== Fkbp12 Peptidyl-prolyl cis-trans isomerase Fkbp12, Drosophila melanogaster ==

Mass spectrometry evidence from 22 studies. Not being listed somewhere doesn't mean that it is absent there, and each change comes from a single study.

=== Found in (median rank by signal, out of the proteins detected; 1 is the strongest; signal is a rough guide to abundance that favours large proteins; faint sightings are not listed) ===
* embryo | rank 44 of 1600 (1 study)
* S2R+ cells | rank 110 of 4200 (1 study)
* S2 cells | rank 64 of 1400 (1 study)
* S2 cells (Drosophila melanogaster with Cricket paralysis virus) | rank 50 of 750 (2 studies, 46 to 54)
* larva | rank 200 of 5100 (2 studies, 160 to 250)
* prepupa | rank 240 of 6900 (1 study)
* preblastoderm embryo extract | rank 140 of 2500 (1 study)
* whole body | rank 180 of 3100 (3 studies, 76 to 390)
* head | rank 230 of 4600 (4 studies, 41 to 360)
* testis | rank 270 of 5700 (1 study)
* flight muscle | rank 530 of 2200 (1 study)
* midgut | rank 500 of 1400 (3 studies, 490 to 860)
* male accessory gland | rank 680 of 1500 (1 study)
* female reproductive tract | rank 880 of 1700 (1 study)

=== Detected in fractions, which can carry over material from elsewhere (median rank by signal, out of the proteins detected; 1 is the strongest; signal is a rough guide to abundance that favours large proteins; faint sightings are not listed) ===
* L2-4 cells, cytoplasm | rank 26 of 3300 (1 study)
* L2-4 cells, membranes | rank 58 of 3900 (1 study)
* brain, mitochondria | rank 66 of 2000 (1 study)
* L2-4 cells, soluble nuclear extract | rank 120 of 3800 (1 study)
* L2-4 cells, chromatin | rank 170 of 3400 (1 study)
* ovarian somatic cells, chromatin | rank 150 of 690 (1 study)

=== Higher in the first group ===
* Drosophila S2R+ cells; Fl(2)d knockdown vs lacZ control knockdown: 1.7-fold (n=4)